ZW10 (zw10 kinetochore protein), Equus caballus [ENSECAP00000009910]

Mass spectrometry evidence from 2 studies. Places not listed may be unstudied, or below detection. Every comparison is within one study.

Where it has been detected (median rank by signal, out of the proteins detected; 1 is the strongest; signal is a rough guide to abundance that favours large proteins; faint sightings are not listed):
  left ventricle	no. 2000 of 4500 (1 study)
  right ventricle	no. 2100 of 4600 (1 study)
  left atrium	no. 2200 of 4500 (1 study)
  right atrium	no. 2300 of 4800 (1 study)
  myofibroblasts	no. 2100 of 3200 (1 study)